Complement C1q binding protein (C1QBP), Canis lupus

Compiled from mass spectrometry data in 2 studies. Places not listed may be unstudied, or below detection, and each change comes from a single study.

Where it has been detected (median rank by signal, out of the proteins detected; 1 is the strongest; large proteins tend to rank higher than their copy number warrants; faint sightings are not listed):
endothelial colony-forming cells | no. 560 of 7200 (1 study)

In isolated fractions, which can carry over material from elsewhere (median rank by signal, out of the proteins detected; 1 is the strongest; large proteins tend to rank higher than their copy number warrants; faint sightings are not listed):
cecum, mucus | no. 240 of 2700 (1 study)
distal colon, mucus | no. 310 of 3600 (1 study)
duodenum, mucus | no. 350 of 3300 (1 study)
jejunum, mucus | no. 380 of 3500 (1 study)
proximal colon, mucus | no. 380 of 3200 (1 study)
ileum, mucus | no. 400 of 3100 (1 study)